Sus scrofa RAPGEF1, Rap guanine nucleotide exchange factor 1

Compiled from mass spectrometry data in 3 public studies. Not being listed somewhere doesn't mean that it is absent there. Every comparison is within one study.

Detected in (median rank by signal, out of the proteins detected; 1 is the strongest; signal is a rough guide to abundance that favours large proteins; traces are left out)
• caudate nucleus  #1200 of 5100 (1 study)
• pancreatic ductal organoids  #4800 of 8300 (1 study)

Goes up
• 6 months vs 0 months old, large-body Lijiang pigs, in longissimus dorsi muscle of large-body Lijiang pigs: 1.6× (n=3)
• 6 months vs 0 months old, small-body Lijiang pigs, in longissimus dorsi muscle of small-body Lijiang pigs: 1.9× (n=3)